Tfe3 (Transcription factor E3), Mus musculus [Q64092]

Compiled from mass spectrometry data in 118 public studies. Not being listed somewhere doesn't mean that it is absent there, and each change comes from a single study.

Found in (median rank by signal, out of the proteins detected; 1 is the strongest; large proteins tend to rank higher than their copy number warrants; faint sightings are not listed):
cortical GFP-negative cells  #1200 of 3200 (1 study)
microglia  #1900 of 6300 (7 studies, 860 to 4400)
bone marrow-derived macrophages  #2100 of 6300 (5 studies, 1700 to 4100)
bone marrow inflammatory monocytes  #2200 of 6700 (1 study)
RAW264.7 cells  #2200 of 5100 (4 studies, 1100 to 3300)
BMA3.1A7 cells  #2400 of 5500 (1 study)
late 2-cell embryo  #2400 of 5200 (2 studies, 1300 to 3500)
visceral adipose tissue  #3100 of 8700 (1 study)
Hoxb8-derived macrophages  #2200 of 4300 (1 study)
MII oocytes  #2400 of 5200 (2 studies, 1200 to 3600)
frontal cortex  #2500 of 5400 (2 studies, 940 to 4100)
subcutaneous adipose tissue  #3400 of 8700 (1 study)
fibroblasts  #3300 of 7900 (1 study)
peritoneal macrophages  #3000 of 6800 (1 study)
NIH-3T3 cells  #2500 of 4200 (2 studies, 1700 to 3200)
hepatocytes  #2900 of 5800 (2 studies, 650 to 5100)
spleen  #3400 of 8200 (2 studies)
pluripotent stem cells  #3200 of 7000 (1 study)
J774A.1 cells  #3000 of 5900 (1 study)
cultured microglia  #3400 of 7000 (1 study)
liver sinusoidal endothelial cells  #3300 of 6500 (1 study)
mIMCD3 cells  #3000 of 5400 (1 study)
E0771 cells  #3200 of 6000 (1 study)
embryonic stem cells  #2900 of 4900 (16 studies, middle half 2600 to 3100)
gastruloids  #2900 of 5000 (1 study)
immortalized bone marrow-derived macrophages  #2800 of 4400 (5 studies, 1200 to 2900)
CD4+ T cells  #3700 of 7100 (1 study)
neural stem cells  #3400 of 6000 (2 studies, 2100 to 4800)
B cells  #3800 of 7000 (2 studies, 3700 to 3900)
brown adipose tissue  #3700 of 6600 (2 studies, 3500 to 3800)
cortical neurons  #4200 of 8600 (1 study)
embryonic fibroblasts  #3700 of 6600 (6 studies, 900 to 5400)
C2C12 cells  #3800 of 6100 (2 studies, 2700 to 4800)
blastocyst  #3500 of 5200 (2 studies, 2900 to 4000)
BV-2 cells  #4100 of 7100 (2 studies, 3500 to 4700)
immortalized macrophages  #3400 of 4900 (1 study)
preosteoclasts  #3600 of 5600 (1 study)
podocytes  #4200 of 7400 (1 study)
ML-1 cells  #4100 of 7000 (1 study)
skin fibroblasts  #3700 of 5400 (1 study)
IMG microglial cells  #4500 of 7700 (2 studies, 4400 to 4600)
CD8+ T cells  #4600 of 7800 (2 studies, 4100 to 5000)
testis  #4800 of 8400 (3 studies, 4600 to 6400)
prefrontal cortex  #4300 of 6400 (1 study)
spinal cord macrophages  #4900 of 8400 (1 study)
MIN6 cells  #4900 of 8300 (1 study)
retina  #4800 of 7700 (1 study)
spinal cord stem cell cultures  #4800 of 7700 (1 study)
brain  #5300 of 9400 (3 studies, 5300 to 6400)
pancreas  #5000 of 7900 (1 study)
hepatoma cells  #5200 of 8600 (1 study)
pancreatic islets  #5200 of 8500 (2 studies, 4800 to 5600)
thalamus  #5500 of 8800 (1 study)
striatum  #5200 of 7700 (2 studies, 4400 to 6000)
primary neurons  #6200 of 9200 (1 study)

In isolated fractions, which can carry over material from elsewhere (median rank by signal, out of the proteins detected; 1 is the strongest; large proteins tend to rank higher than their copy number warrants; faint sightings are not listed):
embryonic stem cells, mitotic chromosomes  #220 of 3100 (1 study)
RAW264.7 cells, phagosomes  #740 of 2800 (1 study)
embryonic stem cells, chromatin  #1100 of 4200 (3 studies, 790 to 1400)
pluripotent stem cells, chromatin  #1300 of 5600 (1 study)
embryonic stem cells, nucleus  #1500 of 6700 (1 study)

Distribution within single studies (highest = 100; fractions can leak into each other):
microglia 100, cultured microglia 25, BV-2 cells 12

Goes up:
cytoplasmic fraction of bone marrow cells from INR leukemic mice co-cultured with bone marrow endothelial cells | Compound 27 Elovl1 inhibitor (5 days) vs vehicle | 1.9-fold (n=3)
bone marrow-derived macrophages differentiated in vitro with M-CSF from C57BL/6J mice | LPS (10 ng/ml, 24 h) vs untreated | 1.7-fold (n=4)
TRF2ts Trf2-/-;p53-/- mouse embryonic fibroblasts | LB100 vs control shRNA without drug, both after 3 h telomere uncapping at 37 °C | 1.5-fold (n=3)
mouse embryonic stem cells (E14TG2a) differentiated towards epiblast-like cells | 24 h of epiblast-like cell induction vs untreated | 1.8-fold (n=4)
mouse embryonic stem cells (E14TG2a) differentiated towards epiblast-like cells | 48 h of epiblast-like cell induction vs untreated | 2.5-fold (n=4)
mouse embryonic stem cells (E14TG2a) differentiated towards epiblast-like cells | 72 h of epiblast-like cell induction vs untreated | 2-fold (n=4)
mouse embryonic stem cell-derived gastruloids | 48 h vs 0 h | 1.7-fold (n=3)
immortalized mouse macrophages (wild type) | LPS (6 h) vs untreated | 2-fold (n=3)
liver of male C57BL/6 mice | CCl4 vs olive oil control | 1.3-fold (n=3)
livers of adult female mice after 24 h fasting | hepatocyte Tsc1 knockout vs wild type | 1.4-fold (n=4)
livers of adult female mice after 24 h fasting | hepatocyte Tsc1 knockout with RagA GTP vs wild type | 1.5-fold (n=4)
MutuDC dendritic cell line from mouse | CpG vs mock | 1.7-fold (n=3)
MutuDC dendritic cell line from mouse | bafilomycin A1 vs mock | 2-fold (n=3)
RAW264.7-Dox-Cas9 mouse macrophage cells with Cas9 induced by doxycycline | Psmb7 knockout vs ROSA control knockout, both stimulated with LPS | 1.5-fold (n=3)
back skin of adult mice | imiquimod with vehicle gel vs vehicle gel only | 1.7-fold (n=6)
subcutaneous white adipose tissue of adult male C57BL/6 mice | high-fat diet in low responders vs control diet | 5-fold (n=5)

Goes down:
primary B cells from mouse lymph nodes | activated vs naive | 4.6-fold (n=3)
splenic CD23+ B cells from mice, purified and stimulated in vitro | TLR9 ligand added vs none, in wild-type B cells stimulated with anti-IgM and anti-CD40 | 1.4-fold (n=4)
splenic CD23+ B cells from mice, purified and stimulated in vitro | TLR9 ligand added vs none, in Rock1 knockout B cells stimulated with anti-IgM and anti-CD40 | 1.4-fold (n=4)
single pre-implantation mouse embryos | CPT1 inhibitor vs none, both under mTOR inhibitor for 5 days | 1.8-fold (n=4)
membrane fraction of bone marrow cells from INR leukemic mice cultured ex vivo | methyl beta-cyclodextrin (6 h) vs vehicle | 1.9-fold (n=3)
female 1.8 XX mouse embryonic stem cells | XO vs XX wild type | 1.8-fold (n=6)
mouse embryonic stem cell-derived gastruloids | 96 h vs 0 h | 1.6-fold (n=3)
mouse embryonic stem cell-derived gastruloids | 120 h vs 0 h | 2.6-fold (n=3)
mouse MBEC4 brain microvascular endothelial cells | GCN2iB vs DMSO, in normal arginine medium | 1.6-fold (n=3)
mouse MBEC4 brain microvascular endothelial cells | GCN2iB vs DMSO, in low arginine medium | 1.6-fold (n=3)
CD11b-positive microglia isolated from cerebrum of mice | APP NL-G-F knock-in vs wild type, 12 months old | 1.9-fold (n=3)
neural stem cells differentiated in culture from mouse E14 embryonic stem cells | Mettl9 knockout vs wild type | 1.5-fold (n=3)
mouse NIH-3T3 fibroblasts | valinomycin with oleic acid vs valinomycin alone | quantified only in Valinomycin (n=3)
primary hepatocytes isolated from liver of adult male C57BL/6NTac mice and 2D-cultured vs liver of adult male C57BL/6NTac mice | 24 h 2D culture of primary hepatocytes vs whole liver | 31-fold (n=8)

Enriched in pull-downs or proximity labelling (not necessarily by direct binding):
biotin-phenol proximity-labeled streptavidin pull-downs from AAV-infected primary mouse cortical neurons | APEX2-CDK3 proximity labeling vs control AAV | quantified only in APEX2-CDK3 (n=3)
mitotic lysate pellet of metaphase-arrested mouse E14Tg2a embryonic stem cells | flow-sorted mitotic chromosomes vs mitotic lysate pellet | 5.7-fold (n=3)
anti-HA lysosome immunoprecipitates from mouse Neuro-2a neuroblastoma cells | TMEM192-3xHA anti-HA LysoIP vs untagged background, cells without human APOE | 7.6-fold (n=3)
anti-HA lysosome immunoprecipitates from mouse Neuro-2a neuroblastoma cells | TMEM192-3xHA anti-HA LysoIP vs untagged background, cells expressing human APOE4 | 14-fold (n=3)
nucleic acid affinity pull-downs from lysates of mouse RAW 264.7 macrophages | double-stranded ISD vs single-stranded ISD DNA | 8.6-fold (n=4)

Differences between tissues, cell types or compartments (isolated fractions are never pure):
FACS-sorted cells from mouse embryonic stem cell-derived gastruloids | BFP-positive vs reporter-negative cells | 1.8-fold higher (n=3)

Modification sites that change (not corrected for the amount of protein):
S545 phosphorylation (Q64092): mouse Ba/F3 pro-B cells expressing JAK2 | ruxolitinib and EPO vs EPO alone, wild-type JAK2 | 2.8-fold higher (n=4)
S545 phosphorylation (Q64092): mouse embryonic stem cells (E14TG2a) differentiated towards epiblast-like cells | 24 h of epiblast-like cell induction vs untreated | 5.7-fold higher (n=4)
S545 phosphorylation (Q64092): mouse NIH3T3 cell clones stably expressing human Erk1 | BVD-523 vs no inhibitor, Erk1 R84S, day 3 | 2.2-fold higher (n=3)
S550 phosphorylation (Q64092): mouse 3T3-L1 adipocytes differentiated in culture | chronic insulin vs untreated, both insulin-stimulated | 3.5-fold higher (n=4)
S551 phosphorylation (Q64092): mouse 3T3-L1 adipocytes differentiated in culture | dexamethasone vs untreated, both unstimulated | 2-fold lower (n=4)
S553 phosphorylation (Q64092): mouse 3T3-L1 adipocytes differentiated in culture | chronic insulin vs untreated, both insulin-stimulated | 1.8-fold higher (n=4)
S553 phosphorylation (Q64092): mouse 3T3-L1 adipocytes differentiated in culture | TNF vs untreated, both insulin-stimulated | 1.9-fold higher (n=4)
S553 phosphorylation (Q64092): mouse Ba/F3 pro-B cells expressing JAK2 | EPO vs untreated, wild-type JAK2 | 1.6-fold lower (n=4)
S553 phosphorylation (Q64092): mouse Ba/F3 pro-B cells expressing JAK2 | ruxolitinib and EPO vs EPO alone, wild-type JAK2 | 1.5-fold higher (n=4)
S553 phosphorylation (Q64092): ULK1/ULK2 double knockout mouse embryonic fibroblasts | HBSS starvation (1 h) vs fed DMEM, in ULK1-re-expressing cells | 2.7-fold higher (n=5)
S553 phosphorylation (Q64092): mouse embryonic stem cells (E14TG2a) differentiated towards epiblast-like cells | 30 min of epiblast-like cell induction vs untreated | 3.7-fold higher (n=4)
S553 phosphorylation (Q64092): mouse embryonic stem cells (E14TG2a) differentiated towards epiblast-like cells | 1 h of epiblast-like cell induction vs untreated | 5.6-fold higher (n=4)
S553 phosphorylation (Q64092): mouse embryonic stem cells (E14TG2a) differentiated towards epiblast-like cells | 6 h of epiblast-like cell induction vs untreated | 6-fold higher (n=4)
S553 phosphorylation (Q64092): mouse embryonic stem cells (E14TG2a) differentiated towards epiblast-like cells | 24 h of epiblast-like cell induction vs untreated | 9.8-fold higher (n=4)
S553 phosphorylation (Q64092): mouse embryonic stem cells (E14TG2a) differentiated towards epiblast-like cells | 72 h of epiblast-like cell induction vs untreated | 5.9-fold higher (n=4)
S557 phosphorylation (Q64092): mouse 3T3-L1 adipocytes differentiated in culture | TNF vs untreated, both insulin-stimulated | 2.3-fold higher (n=4)
S557 phosphorylation (Q64092): mouse 3T3-L1 adipocytes differentiated in culture | TNF vs untreated, both unstimulated | 1.9-fold higher (n=4)
S557 phosphorylation (Q64092): mouse Ba/F3 pro-B cells expressing JAK2 | EPO vs untreated, wild-type JAK2 | 1.6-fold lower (n=4)
S557 phosphorylation (Q64092): mouse Ba/F3 pro-B cells expressing JAK2 | ruxolitinib and EPO vs EPO alone, wild-type JAK2 | 1.7-fold higher (n=4)
S557 phosphorylation (Q64092): ULK1/ULK2 double knockout mouse embryonic fibroblasts | HBSS starvation (1 h) vs fed DMEM, in ULK1-re-expressing cells | 2.5-fold higher (n=5)
S557 phosphorylation (Q64092): mouse embryonic stem cells (E14TG2a) differentiated towards epiblast-like cells | 30 min of epiblast-like cell induction vs untreated | 4.2-fold higher (n=4)
S557 phosphorylation (Q64092): mouse embryonic stem cells (E14TG2a) differentiated towards epiblast-like cells | 1 h of epiblast-like cell induction vs untreated | 6.1-fold higher (n=4)
S557 phosphorylation (Q64092): mouse embryonic stem cells (E14TG2a) differentiated towards epiblast-like cells | 6 h of epiblast-like cell induction vs untreated | 6.7-fold higher (n=4)
S557 phosphorylation (Q64092): mouse embryonic stem cells (E14TG2a) differentiated towards epiblast-like cells | 24 h of epiblast-like cell induction vs untreated | 11-fold higher (n=4)
S557 phosphorylation (Q64092): mouse embryonic stem cells (E14TG2a) differentiated towards epiblast-like cells | 72 h of epiblast-like cell induction vs untreated | 6.5-fold higher (n=4)
S560 and/or S561 phosphorylation (Q64092): mouse Ba/F3 pro-B cells expressing JAK2 | JAK2 V617F vs wild-type JAK2, both untreated | 1.9-fold lower (n=4)
S560 and/or S561 phosphorylation (Q64092): mouse embryonic stem cells (E14TG2a) differentiated towards epiblast-like cells | 72 h of epiblast-like cell induction vs untreated | 4.5-fold higher (n=4)
S564 phosphorylation (Q64092): mouse 3T3-L1 adipocytes differentiated in culture | insulin (100 nM, 10 min) vs no insulin, in dexamethasone-treated cells | 3-fold lower (n=4)
S565 phosphorylation (Q64092): mouse 3T3-L1 adipocytes differentiated in culture | insulin (100 nM, 10 min) vs no insulin, in control cells | 2.7-fold higher (n=6)
S565 phosphorylation (Q64092): mouse 3T3-L1 adipocytes differentiated in culture | dexamethasone vs untreated, both insulin-stimulated | 1.9-fold lower (n=4)
S565 phosphorylation (Q64092): mouse 3T3-L1 adipocytes differentiated in culture | TNF vs untreated, both insulin-stimulated | 1.9-fold higher (n=4)